Title: Caenorhabditis elegans trpp-11 (TRansport Protein Particle)

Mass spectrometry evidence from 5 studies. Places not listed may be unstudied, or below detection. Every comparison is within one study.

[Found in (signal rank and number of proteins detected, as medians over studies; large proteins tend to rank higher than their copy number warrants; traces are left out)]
• whole organism; rank 3100 of 4500 (1 study)
• whole animal; rank 3500 of 5500 (2 studies, 3500 to 3600)
• young adult; rank 3800 of 5400 (1 study)

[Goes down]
• UV-B (60 mJ/cm2, 6 h) vs mock treatment — whole L1 larvae of Caenorhabditis elegans lin-52(n771) mutants — 1.5x (n=5)